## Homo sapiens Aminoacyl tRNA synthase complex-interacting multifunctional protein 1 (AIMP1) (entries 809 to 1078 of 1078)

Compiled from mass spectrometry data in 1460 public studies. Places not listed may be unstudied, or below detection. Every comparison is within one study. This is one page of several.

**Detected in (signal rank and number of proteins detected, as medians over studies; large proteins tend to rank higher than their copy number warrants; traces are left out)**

- spleen: no. 1900 of 3200 (1 study)
- olfactory bulb: no. 1900 of 3000 (2 studies, 1600 to 2100)
- HFF cells infected with parasites (Toxoplasma gondii with Homo sapiens): no. 2100 of 4000 (1 study)
- melanoma tumor: no. 1800 of 2700 (1 study)
- occipital cortex: no. 2200 of 3800 (1 study)
- Huh-7 Lunet cells: no. 1800 of 2700 (1 study)
- medulla oblongata: no. 1900 of 2900 (1 study)
- temporal lobe: no. 2200 of 3800 (1 study)
- sonicate fluid: no. 1900 of 2700 (1 study)
- perirhinal cortex: no. 2600 of 4900 (1 study)
- mitral valve: no. 2000 of 3000 (1 study)
- craniopharyngioma: no. 2300 of 3600 (1 study)
- parietal cortex: no. 2300 of 3700 (1 study)
- occipital artery: no. 2700 of 4200 (1 study)

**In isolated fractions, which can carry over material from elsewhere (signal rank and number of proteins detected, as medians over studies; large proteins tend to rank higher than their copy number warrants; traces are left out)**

- HEK293 cells, polysome fractions 9-10: no. 120 of 2900 (1 study)
- OE21 cells, culture medium: no. 130 of 1200 (1 study)
- HEK293 cells, polysome fractions 11-20: no. 200 of 2300 (1 study)
- NGP cells, plasma membrane: no. 340 of 5500 (1 study)
- LS1034 cells, culture medium: no. 360 of 5700 (1 study)
- cancer-associated myofibroblasts, culture medium: no. 170 of 1000 (1 study)
- IMR-90 cells, insoluble fraction: no. 480 of 7300 (1 study)
- Huh7 cells, polysomes (Homo sapiens with Zika virus): no. 180 of 960 (1 study)
- Huh7 cells, polysomes (Homo sapiens with Dengue virus): no. 170 of 880 (1 study)
- HEK293 cells, soluble fraction: no. 390 of 4300 (1 study)
- MDA-MB-231 cells, extracellular vesicles: no. 280 of 2100 (1 study)
- fibroblasts, cytosol: no. 490 of 6100 (1 study)
- pancreatic cancer cell lines, cell surface: no. 380 of 3600 (1 study)
- K562 cells, NP-40-soluble fraction: no. 480 of 5400 (1 study)
- fibroblasts, cytosol (Homo sapiens with Murine respirovirus): no. 500 of 5900 (1 study)
- Huh7 cells, polysomes: no. 210 of 990 (1 study)
- HEK293T cells, microsomes: no. 540 of 6400 (1 study)
- substantia nigra pars compacta, neuromelanin granules: no. 240 of 1200 (1 study)
- lung fibroblasts, extracellular matrix: no. 200 of 850 (1 study)
- MIHA cells, extracellular vesicles: no. 300 of 1800 (1 study)
- pancreatic cancer cell lines, culture medium: no. 460 of 4100 (1 study)
- virions (Zaire ebolavirus with Homo sapiens): no. 420 of 3300 (1 study)
- engineered vascular tissue, ECM-enriched extract (guanidine): no. 670 of 7800 (1 study)
- lung cancer cell lines, culture medium: no. 490 of 4100 (1 study)
- Huh7 cells, polysomes (Homo sapiens with Poliovirus): no. 250 of 990 (1 study)
- L363 cells, cell surface: no. 450 of 3000 (1 study)
- iPSC-derived cardiac fibroblast matrix, decellularized extracellular matrix: no. 630 of 5700 (1 study)
- colorectal cancer cell lines, culture medium: no. 560 of 4100 (1 study)
- MCF10A cells, extracellular vesicles: no. 400 of 2100 (1 study)
- MDA-MB-231 cells, cytosol: no. 580 of 4200 (1 study)
- brain microvascular endothelial cells, extracellular vesicles: no. 480 of 2900 (1 study)
- naive pluripotent stem cells, chromatin: no. 670 of 5600 (1 study)
- RPMI 8226 cells, cell surface: no. 490 of 2900 (2 studies, 390 to 580)
- HEK293F cells, cytosol: no. 490 of 2900 (1 study)
- HEK293F cells, sucrose cushion pellet: no. 410 of 2000 (1 study)
- pancreatic ductal adenocarcinoma cells, secretome: no. 510 of 3100 (1 study)
- HCT116 cells, cytoplasm: no. 500 of 3000 (2 studies, 440 to 560)
- MDA-MB-231 cells, sheddome supernatant: no. 420 of 2100 (1 study)
- aorta, heparin cation exchange peak: no. 400 of 1900 (1 study)
- MDS-L cells, nucleus: no. 460 of 2400 (1 study)
- hippocampus, lysis buffer extract: no. 630 of 4300 (1 study)
- ARH-77 cells, cell surface: no. 480 of 2500 (1 study)
- MIA PaCa-2 cells, membranes: no. 470 of 2300 (1 study)
- LoVo cells, extracellular vesicles: no. 440 of 2000 (1 study)
- coronary artery endothelial cells, nucleus: no. 340 of 1200 (1 study)
- cancer-associated fibroblasts, culture medium: no. 640 of 4100 (1 study)
- RKO cells, culture medium: no. 470 of 2200 (1 study)
- MIA PaCa-2 cells, culture medium: no. 510 of 2500 (3 studies, 300 to 550)
- BLaER1 cells, chromatin: no. 710 of 4800 (1 study)
- HL-60 cells, SMA-resistant membranes: no. 380 of 1400 (1 study)
- HEK293 cells, cytosol: no. 600 of 3500 (1 study)
- HL-60 cells, nucleus: no. 370 of 1300 (1 study)
- U2OS cells, microtubule-enriched residue: no. 550 of 2800 (1 study)
- retinal pigment epithelium, mitochondria-enriched fraction: no. 670 of 4100 (1 study)
- Huh7 cells, cytoplasm: no. 800 of 5700 (1 study)
- SiHa cells, cytoplasm: no. 490 of 2200 (1 study)
- HNSCC cell lines, culture medium: no. 580 of 3000 (1 study)
- COLO 205 cells, culture medium: no. 520 of 2200 (1 study)
- HCT116 cells, culture medium: no. 530 of 2400 (1 study)
- U937 cells, culture medium: no. 520 of 2100 (1 study)
- MDA-MB-468 cells, culture medium: no. 560 of 2400 (1 study)
- MDA-MB-231 cells, culture medium: no. 600 of 2800 (2 studies, 540 to 660)
- KG-1a cells, SMA-resistant membranes: no. 590 of 2700 (1 study)
- HUVEC, culture medium: no. 640 of 3100 (1 study)
- LoVo cells, culture medium: no. 530 of 2100 (1 study)
- AMO-1 cells, cell surface: no. 630 of 3000 (2 studies, 360 to 900)
- glioblastoma cells, culture medium: no. 570 of 2300 (2 studies, 460 to 670)
- U2OS cells, mitochondria-enriched membranes: no. 730 of 3900 (1 study)
- PANC-1 cells, culture medium: no. 630 of 2800 (1 study)
- 3D bone model, culture medium: no. 560 of 2300 (1 study)
- foreskin fibroblasts, cytoplasm: no. 920 of 5900 (1 study)
- K562 cells, lysosomal insoluble fraction: no. 730 of 3600 (1 study)
- MDA-MB-231 cells, membranes: no. 810 of 4300 (1 study)
- HT-29 cells, culture medium: no. 580 of 2200 (1 study)
- hippocampus, RIPA buffer extract: no. 810 of 4200 (1 study)
- HEK293T cells, extracellular vesicles: no. 810 of 4200 (1 study)
- pancreatic stellate cells, culture medium: no. 580 of 2100 (1 study)
- BEAS-2B cells, cytoplasm: no. 780 of 3800 (1 study)
- kidney organoids, cellular fraction: no. 830 of 4100 (1 study)
- iPSC-derived astrocytes, culture medium: no. 720 of 3100 (1 study)
- HEK293 cells, culture medium: no. 650 of 2500 (1 study)
- Caco-2 cells, culture medium: no. 600 of 2200 (1 study)
- HEK293F cells, cytoplasm: no. 990 of 5700 (1 study)
- SK-N-BE(2)-C cells, plasma membrane: no. 920 of 4900 (1 study)
- COLO 205 cells, extracellular vesicles: no. 610 of 2100 (1 study)
- SW480 cells, culture medium: no. 810 of 3700 (2 studies, 590 to 1000)
- Jurkat cells, extracellular vesicles: no. 890 of 4100 (2 studies, 680 to 1100)
- 16HBE14o- cells, microvesicles: no. 860 of 3800 (1 study)
- vascular smooth muscle cells, extracellular vesicles: no. 870 of 3900 (1 study)
- MCF7 cells, extracellular vesicles: no. 730 of 2600 (1 study)
- HEK293T cells, FUS droplets: no. 690 of 2400 (1 study)
- Man-13 embryonic stem cells, culture medium: no. 680 of 2300 (1 study)
- HEK293 cells, chromatin: no. 950 of 4500 (1 study)
- EBV B lymphoblastoid cells, cell surface: no. 750 of 2700 (1 study)
- engineered vascular tissue, soluble extract: no. 1300 of 8100 (1 study)
- BV-173 cells, cell surface: no. 730 of 2500 (1 study)
- brain white matter, myelin: no. 990 of 4600 (1 study)
- HEK293 cells, Sarkosyl-soluble fraction: no. 860 of 3300 (1 study)
- Expi293F cells, extracellular vesicles: no. 810 of 2900 (1 study)
- Kelly cells, plasma membrane: no. 880 of 3400 (1 study)
- MDA-MB-231 cells, nucleus: no. 1100 of 4600 (1 study)
- HEK293F cells, microsomes: no. 930 of 3500 (1 study)
- LNCaP cells, extracellular vesicles: no. 980 of 3800 (1 study)
- RPE1 cells, chromatin: no. 1100 of 4600 (1 study)
- 16HBE14o- cells, microvesicles (Homo sapiens with Mycobacteroides abscessus): no. 1100 of 4500 (1 study)
- iPSC-derived astrocytes, extracellular vesicles (Homo sapiens with JC polyomavirus): no. 1000 of 3600 (1 study)
- ASC52telo cells, extracellular vesicles: no. 1000 of 3700 (1 study)
- PC-3 cells, membranes: no. 1200 of 4600 (1 study)
- PC-3 cells, extracellular vesicles: no. 1100 of 3600 (1 study)
- K562 cells, lysosomes: no. 1100 of 3700 (1 study)
- HEK293 cells, mitochondria: no. 1200 of 4200 (3 studies, 450 to 1300)
- NLF cells, plasma membrane: no. 1200 of 4300 (1 study)
- neuroblastoma xenograft, plasma membrane: no. 1200 of 4300 (1 study)
- SH-SY5Y cells, plasma membrane: no. 1300 of 4600 (1 study)
- angular gyrus, sarkosyl-insoluble fraction: no. 1600 of 7500 (1 study)
- IMR-5 cells, plasma membrane: no. 1300 of 4500 (1 study)
- metastatic melanoma tissue, extracellular vesicles: no. 1600 of 6000 (1 study)
- glioblastoma cells, mitochondria-associated membranes: no. 1900 of 7500 (1 study)
- fibroblasts, organelles (Homo sapiens with Murine respirovirus): no. 1900 of 6700 (1 study)
- fibroblasts, organelles: no. 2000 of 6700 (1 study)
- A549 cells, late endosomes (Homo sapiens with Influenza A virus): no. 2100 of 7200 (1 study)

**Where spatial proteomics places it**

- proteasome: iPSC-CMs, A549 cells

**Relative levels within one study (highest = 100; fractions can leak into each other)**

- haematopoietic and lymphoid cancer cell lines 100, autonomic ganglia cancer cell lines 91, esophagus cancer cell lines 65, stomach cancer cell lines 60, down to biliary tract cancer cell lines 40
- HT-29 cells 100, RKO cells 55, induced pluripotent stem cells 50
- BV-173 cells cell surface 100, EBV B lymphoblastoid cells cell surface 97, KOPN-8 cells cell surface 80, TOM-1 cells cell surface 55, down to REH cells cell surface 29
- fractions of trophectoderm stem cells: whole 100, nanovesicles 83, extracellular vesicles 35
- AsPC-1 cells 100, Panc 10.05 cells 98, SW1990 cells 62, MIA PaCa-2 cells 42, down to HPAC cells 40
- bone marrow reticulocytes 100, reticulocytes 35
- fractions of neural stem cells: cytosol 100, whole 79, nucleus 32
- fractions of HEK293T cells: microsomes 100, whole 60, REEP5-positive ER membrane vesicles 48
- fractions of HEK293T cells: microsomes 100, SEC61b-positive ER membrane vesicles 79, whole 55
- fractions of aorta: heparin cation exchange peak 100, anion exchange late peak 26, whole extract 9
- fractions of MDA-MB-231 cells: blebbisomes 100, small extracellular vesicles 88, motile vesicles 52, large extracellular vesicles 30

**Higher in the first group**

- EBV infection (2 days) vs uninfected, in primary B cells isolated from human peripheral blood and cultured: 1.5× (n=3)
- EBV infection (4 days) vs uninfected, in primary B cells isolated from human peripheral blood and cultured: 1.8× (n=3)
- EBV infection (7 days) vs uninfected, in primary B cells isolated from human peripheral blood and cultured: 1.8× (n=3)
- EBV infection (14 days) vs uninfected, in primary B cells isolated from human peripheral blood and cultured: 1.8× (n=3)
- EBV infection (28 days) vs uninfected, in primary B cells isolated from human peripheral blood and cultured: 1.7× (n=3)
- bone marrow (immature) reticulocytes vs circulating reticulocytes, in human bone marrow reticulocytes vs human circulating reticulocytes isolated from peripheral blood: 2.7× (n=4)
- SARS-CoV-2 infection (24 h) vs mock, in human Calu-3 cells: 1.5× (n=3)
- V8 protease (24 h) vs vehicle control, in culture medium of human HaCaT keratinocytes: 1.6× (n=5)
- CSC-enriched spheroids in serum-free 3D culture vs adherent parental cells in serum-containing medium, in human HCT116 colorectal cancer cells: 1.6× (n=3)
- TNFα and IL-1β stimulation (14 days) vs unstimulated, in small extracellular vesicles from the supernatant of human iPSC-derived astrocytes: 1.8× (n=5)
- day 60 vs day 5 of maturation, wild type, in human iPSC-derived cardiomyocytes: 2.1× (n=3)
- chronic BRAF-inhibitor resistant vs parental, both DMSO-treated, in human K029A melanoma cells: 1.4× (n=3)
- lung adenocarcinoma vs matched adjacent normal lung, in surgically resected lung tissue from lung adenocarcinoma patients: 2.6× (n=22)
- IFNγ (250 U/ml, 48 h) vs untreated, in human MD55A3 melanoma cells: 2× (n=2)
- HPV8-E7 wild type vs empty vector, in culture supernatant of human N/TERT keratinocytes grown on fibronectin: 1.6× (n=6)
- day 59 duct-like organoids vs day 13 pancreatic progenitors, in pancreatic cells differentiated in vitro from human embryonic stem cell line HUES8: 1.4× (n=3)
- cisplatin-induced drug-resistant cells vs parental, in single human PC3 prostate cancer cells: 2.5× (n=72)
- hypospermatogenesis vs obstructive azoospermia with normal spermatogenesis, in formalin-fixed paraffin-embedded testis biopsies from men with azoospermia: 3.9× (n=9)
- Sertoli cell only syndrome vs obstructive azoospermia with normal spermatogenesis, in formalin-fixed paraffin-embedded testis biopsies from men with azoospermia: 4.1× (n=9)

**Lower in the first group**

- ARDS vs healthy control, in sorted CD14++CD16- classical blood monocytes of adults: 1.9× (n=4)
- cortical organoids (IDMA medium) vs undifferentiated iPSCs, in 10-week cortical organoids differentiated from human induced pluripotent stem cells vs human induced pluripotent stem cells (UCLiOO017-A-1 line): 2× (n=3)
- cortical organoids (BrainPhys medium) vs undifferentiated iPSCs, in 10-week cortical organoids differentiated from human induced pluripotent stem cells vs human induced pluripotent stem cells (UCLiOO017-A-1 line): 3.2× (n=3)
- conversion into adipocyte-like cells vs non-converted fibroblasts, in normal human dermal fibroblasts cultured in vitro: 1.6× (n=6)
- ADAM12S overexpression vs ZsGreen control, in human H1688 small cell lung cancer cells stably expressing ZsGreen: 1.7× (n=3)
- day 12 of HC3X differentiation vs day 0 undifferentiated, in human induced pluripotent stem cells undergoing hepatogenic differentiation: 1.5× (n=4)
- day 20 of HC3X differentiation vs day 0 undifferentiated, in human induced pluripotent stem cells undergoing hepatogenic differentiation: 1.5× (n=4)
- CD44 siRNA knockdown vs control, in human Hs578T breast cancer cells: 1.3× (n=3)
- Ngn2-induced neurons (18 days) vs hiPSCs, in human hiPSC-derived Ngn2-induced neurons vs human hiPSCs: 2× (n=2)
- 9 days of differentiation vs undifferentiated iPSCs, in human iPSC-derived NGN2-induced glial-free excitatory neurons (igNeurons) differentiated from iPSCs: 2× (n=3)
- day 14 of neuronal induction vs undifferentiated iPSCs, in human iPSC-derived cells carrying doxycycline-inducible NGN2, cultured feeder-free: 1.6× (n=3)
- iPSC 201B7 vs parental dermal fibroblasts, in human induced pluripotent stem cells 201B7 vs human dermal fibroblasts HDF1388 in culture: 15× (n=3)
- day 7 of neuronal differentiation vs undifferentiated iPSCs, in human KOLF2.1J iPSCs differentiated into neurons in culture: 1.8× (n=5)
- day 10 of neuronal differentiation vs undifferentiated iPSCs, in human KOLF2.1J iPSCs differentiated into neurons in culture: 2× (n=5)
- day 14 of neuronal differentiation vs undifferentiated iPSCs, in human KOLF2.1J iPSCs differentiated into neurons in culture: 1.9× (n=5)
- day 21 of neuronal differentiation vs undifferentiated iPSCs, in human KOLF2.1J iPSCs differentiated into neurons in culture: 1.6× (n=5)
- day 11 of differentiation vs day 0 iPSCs, in human Ff-I01 iPSCs differentiated into hepatocyte-like cells in 2D culture: 1.3× (n=3)
- day 13 of differentiation vs day 0 iPSCs, in human Ff-I01 iPSCs differentiated into hepatocyte-like cells in 2D culture: 1.5× (n=3)
- day 17 of differentiation vs day 0 iPSCs, in human Ff-I01 iPSCs differentiated into hepatocyte-like cells in 2D culture: 1.9× (n=2)
- formalin-fixed paraffin-embedded vs fresh frozen preservation, in WHO grade I meningioma tumour tissue from patients: 1.6× (n=8)
- PC3 prostate cancer cells vs benign RWPE-1 cells, both in MEM, in human PC3 prostate cancer cells vs human RWPE-1 benign prostate epithelial cells: 2.1× (n=3)
- day 18 vs day 0 of neuronal induction, 3D culture, in human ReNcell neural stem cells differentiated into neurons: 1.5× (n=2)
- differentiated vs undifferentiated, wild type, in human SH-SY5Y neuroblastoma cells: 1.6× (n=3)
- H2O2 (20 min) vs untreated, in chromatin fraction of human U2OS cells: 1.6× (n=4)
- H2O2 (60 min) vs untreated, in chromatin fraction of human U2OS cells: 2× (n=4)

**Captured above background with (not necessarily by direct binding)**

- RUNX1 Leu276 peptide pull-down vs beads only, in synthetic peptide pull-downs from human A375 melanoma cell lysate: 3.7× (n=3)
- FLAG-Usp25 pull-down vs FLAG tag alone, both infected with influenza A H1N1pdm virus, in anti-FLAG pull-downs from human A549 cells: 2.6× (n=3)
- p62 pull-down vs IgG control, untreated cells, in anti-p62 immunoprecipitates from human A549 cells vs IgG control immunoprecipitates from human A549 cells: 10× (n=4)
- IL-12alpha co-IP vs empty vector, both UV-irradiated, in co-immunoprecipitates from transfected human cells: 3.1× (n=3)
- IL-23alpha co-IP vs empty vector, both UV-irradiated, in co-immunoprecipitates from transfected human cells: 4.3× (n=3)
- APEX-KCNK3 pull-down vs YFP or empty-vector control, in streptavidin pull-downs of biotinylated proteins from human cells expressing APEX constructs: 2.9× (n=3)
- 50 µM EdU vs no EdU, in EdU-labelled chromatin pull-downs from human cultured cells: quantified only in 50 µM EdU (n=3)
- modified AMANZI A RNA pull-down vs sense control RNA pull-down, in RNA pull-downs from nuclear extract of human cultured cells: quantified only in AMANZI A modified (n=3)
- unmodified AMANZI A RNA pull-down vs sense control RNA pull-down, in RNA pull-downs from nuclear extract of human cultured cells: quantified only in AMANZI A unmodified (n=3)
- biotin labeling vs no biotin, both after bafilomycin A1 pretreatment, in streptavidin pull-downs from human cells expressing miniTurbo-OPTN-GFP: 5.7× (n=4)
- ADAR1 p150 EAA mutant bait vs GFP control bait, no interferon, in tagged-bait pull-downs from human Flp-In T-REx 293 cells: 2.4× (n=3)
- wild-type iRhom2-3xHA pull-down vs GFP control, in anti-HA immunoprecipitates from human HEK293 cells stably expressing GFP or HA-tagged mouse iRhom2: quantified only in wild-type iRhom2 (n=3)
- wild-type FUBI-eS30-StHA pull-down vs HASt-GFP pull-down, in StrepTactin pull-downs from human HEK293 Flp-In T-REx cells: 8.8× (n=3)
- P44L HA-N-MYC pull-down vs control pull-down, in anti-HA pull-downs from human HEK293 cells: quantified only in P44L N-MYC (n=2)
- APEX2-ULK1 vs APEX2 alone, both with non-targeting siRNA, in APEX2 proximity-labelling streptavidin pull-downs from human HEK293 Flp-In T-REx cells: 4× (n=3)
- alkyne probe ABP816 pull-down vs DMSO, in streptavidin pull-downs of probe-labelled HEK293 cell lysate: 2× (n=3)
- anti-TOMM20 antibody vs control IgG, in antibody-guided proximity-labeling pull-downs from human HEK293T cells: 6.7× (n=3)
- APEX2-SEC12 vs APEX2 alone, in parental cells, in human 293T cells expressing APEX2 alone or APEX2-tagged ER exit site components: 3.8× (n=4)
- APEX2-SEC13 vs APEX2 alone, in parental cells, in human 293T cells expressing APEX2 alone or APEX2-tagged ER exit site components: 5.2× (n=4)
- APEX2-SEC23B vs APEX2 alone, in parental cells, in human 293T cells expressing APEX2 alone or APEX2-tagged ER exit site components: 3× (n=4)
- APEX2-SEC24A vs APEX2 alone, in parental cells, in human 293T cells expressing APEX2 alone or APEX2-tagged ER exit site components: 4.5× (n=4); this study has 7 more such comparisons
- APEX2-HspB2 with equimolar HspB3 vs APEX2-NLS control, in streptavidin pull-downs of biotinylated proteins from human HEK293T cells: 3.9× (n=2)
- anti-GFP vs anti-IgG pull-down, cells expressing GFP, in immunoprecipitates from human HEK293T cells: 3.1× (n=3)
- anti-GFP vs anti-IgG pull-down, cells expressing GFP-SPP, in immunoprecipitates from human HEK293T cells: 4.3× (n=3)
- anti-GFP vs anti-IgG pull-down, cells expressing mRFP-Q74 and GFP, in immunoprecipitates from human HEK293T cells: 5× (n=3)
- anti-GFP vs anti-IgG pull-down, cells expressing mRFP-Q74 and GFP-SPP, in immunoprecipitates from human HEK293T cells: 6.1× (n=3)
- AIFM1-HA pull-down vs mock, in anti-HA pull-downs from human HEK293T AIFM1 knockout cells: quantified only in AIFM1-HA (n=4)
- 3xFLAG-SidL-H571A pull-down vs 3xFLAG-GFP pull-down, in anti-FLAG pull-downs from human HEK293T cells transfected with 3xFLAG-tagged constructs: quantified only in SidL-H571A bait (n=3)
- BBS4-GFP pull-down vs GFP alone, in anti-GFP pull-downs from human HEK293T cells transfected with GFP constructs: 2.6× (n=4)
- BBS6-GFP pull-down vs GFP alone, in anti-GFP pull-downs from human HEK293T cells transfected with GFP constructs: 6.2× (n=4)
- BirA*-OPTN pull-down vs BirA* alone, in streptavidin pull-downs from human hTERT RPE-1 cells after biotin labelling: quantified only in BirA*-OPTN (n=3)
- OPTN-BirA* pull-down vs BirA* alone, in streptavidin pull-downs from human hTERT RPE-1 cells after biotin labelling: 3.4× (n=2)
- OPTN E50K-BirA* pull-down vs BirA* alone, in streptavidin pull-downs from human hTERT RPE-1 cells after biotin labelling: 3.8× (n=2)
- anti-HIC1 pull-down vs IgG control pull-down at 24 h, in induced regulatory T cells differentiated in culture from human umbilical cord blood CD4+ T cells: 490× (n=9)
- EV RNA-tagged pull-down vs control, 1 h co-incubation, in RNA-binding protein pull-downs from human Jurkat T cells co-incubated with EVs from RBE cells: 2.9× (n=3)
- Flag-UBL3 pull-down vs Flag empty vector, in anti-FLAG pull-downs from human MDA-MB-231 cells: 5.8× (n=3)
- Flag-UBL3 pull-down vs Flag-UBL3 C113/114A mutant pull-down, in anti-FLAG pull-downs from human MDA-MB-231 cells: 5× (n=3)
- TMEM9B-AS1 RNA pull-down vs negative control RNA pull-down, in RNA pull-downs from differentiated primary human skeletal muscle myotubes: quantified only in TMEM9B-AS1 RNA (n=3)
- anti-BOLL pull-down vs IgG control pull-down, in immunoprecipitates from oocyte-like cells differentiated from human H9 embryonic stem cells with BMP4 and BOLL overexpression: 50× (n=2)
- endocytosed biotinylated capture vs control capture, hypoxia, in streptavidin pull-downs from patient-derived glioblastoma culture U3047MG: 3.3× (n=3)
- endocytosed biotinylated capture vs control capture, hypoxia, in streptavidin pull-downs from patient-derived glioblastoma culture U3017MG: 8.5× (n=3)
- miniTurbo-mCherry-p62 proximity labelling vs mCherry-p62 without miniTurbo, in streptavidin pull-downs of biotinylated proteins from human RPE1 cells stably expressing mCherry-p62: 2.7× (n=4)
- APEX2-ULK1 wild type vs APEX2 alone, both tethered to mitochondria, in APEX2 proximity-labelling streptavidin pull-downs from human U2OS Flp-In T-REx cells expressing mitochondria-anchored FRB-FIS1: 4.2× (n=3)
- surface-biotinylated capture vs control capture, normoxia, in streptavidin pull-downs from human U87MG glioma cells: 6.8× (n=3)
- surface-biotinylated capture vs control capture, hypoxia, in streptavidin pull-downs from human U87MG glioma cells: 7.3× (n=3)
- endocytosed biotinylated capture vs control capture, normoxia, in streptavidin pull-downs from human U87MG glioma cells: 3.2× (n=3)
- endocytosed biotinylated capture vs control capture, hypoxia, in streptavidin pull-downs from human U87MG glioma cells: 4.9× (n=3)

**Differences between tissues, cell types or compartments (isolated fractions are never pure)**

- heparin cation exchange peak vs protein extract, in guanidine-HCl extracts of thoracic aortic aneurysm tissue from patients: 7.5× higher (n=4)
- nucleus vs cytosol, resting cells, in Homo sapiens CD4+ T cells: 4.4× lower (n=3)
- membrane/organelle fraction vs cytosol, resting cells, in Homo sapiens CD4+ T cells: 2.9× lower (n=3)
- cultured fibroblasts vs cultured keratinocytes, in Homo sapiens: 4.8× higher (n=5)
- nuclear vs cytoplasmic fraction, mock-infected, in Homo sapiens foreskin fibroblasts: 2.7× lower (n=3)
- nuclear fraction vs cytoplasmic fraction, in Homo sapiens HEK293F cells: 2.3× lower (n=4)
- microsomes vs cell lysate, in human HEK293T cells expressing cleavable epitope-tagged REEP5: 1.5× higher (n=3)
- microsomes vs cell lysate, in human HEK293T cells expressing cleavable epitope-tagged SEC61b: 1.7× higher (n=3)
- HT-29 cells vs iPSCs, in Homo sapiens: 1.9× higher (n=3)
- Huh-7 Lunet hepatoma cells vs HEK293 cells, in Homo sapiens: 2.2× lower (n=4)
- HUVECs vs iPSCs, in Homo sapiens: 1.6× higher (n=3)
- neurites vs somata, wild-type ZNF804A, in Homo sapiens iPSC-derived cortical neurons: 1.8× lower (n=5)
- MoVes vs small EVs, in extracellular vesicles from human MDA-MB-231 breast cancer cells: 1.6× lower (n=3)
- nucleus vs whole cell input, in human neural stem cells: 2.4× lower (n=4)
- nucleus vs cytosol, in human neural stem cells: 3.1× lower (n=4)
- islets vs exocrine tissue, non-pregnant, in Homo sapiens: 1.6× lower (n=6)
- stroma vs tumor epithelium, in Homo sapiens: 1.7× lower (n=15)
- PC3 vs 22RV1 cells, both vehicle controls in full medium, in Homo sapiens: 2.7× lower (n=2)
- SCC-25 cells vs HSC-6 cells, in Homo sapiens: 2.3× lower (n=3)
- large extracellular vesicles vs cell lysate, in human SW480 colorectal cancer cells: 2.1× lower (n=3)
- small membrane-bound remnants vs cell lysate, in human SW480 colorectal cancer cells: 2.3× higher (n=3)
- fibroblast-like synoviocytes vs mesenchymal stromal cells, in Homo sapiens: 1.6× lower (n=5)
- extracellular vesicles vs whole cell lysate, in Homo sapiens trophectoderm stem cells: 2.6× lower (n=6)

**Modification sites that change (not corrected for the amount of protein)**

- K121 acetylation (Q12904): HDAC3 knockout with catalytically inactive HDAC3 vs wild type, in human HAP1 cells: 1.3× lower (n=3)
- K9 ubiquitination (GlyGly-Lys) (Q12904): SARS-CoV-2 infection (24 h) vs mock, in human A549-ACE2 cells: 1.7× lower (n=4)
- S140 phosphorylation (Q12904): 10% serum (10 min) vs untreated, in human ML-1 cells: 2.1× higher (n=4)
- S140 phosphorylation (Q12904): USP7 inhibitor (2 h) vs untreated, in human retinal pigment epithelial cells: 1.4× higher (n=3)
- S140 phosphorylation (Q12904): USP7 inhibitor (4 h) vs untreated, in human retinal pigment epithelial cells: 1.6× higher (n=2)
- S140 phosphorylation (Q12904): okadaic acid vs untreated, in human retinal pigment epithelial cells: 3.3× higher (n=3)
- S147 phosphorylation (Q12904): USP7 inhibitor (2 h) vs untreated, in human retinal pigment epithelial cells: 1.5× higher (n=3)
- S147 phosphorylation (Q12904): USP7 inhibitor (4 h) vs untreated, in human retinal pigment epithelial cells: 1.7× higher (n=2)
- S147 phosphorylation (Q12904): okadaic acid vs untreated, in human retinal pigment epithelial cells: 3.3× higher (n=3)